== Os06g0531200, Os06g0531200 protein in Oryza sativa [Q5Z790] ==

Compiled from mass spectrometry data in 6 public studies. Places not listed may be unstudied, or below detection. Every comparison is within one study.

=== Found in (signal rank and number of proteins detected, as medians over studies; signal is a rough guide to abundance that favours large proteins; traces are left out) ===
• seedling; #510 of 4200 (1 study)
• shoot (Oryza sativa with Rhizoctonia solani); #600 of 4300 (1 study)
• shoot; #610 of 4300 (1 study)
• leaf; #1100 of 6800 (4 studies, 420 to 2000)
• seed; #1800 of 6000 (1 study)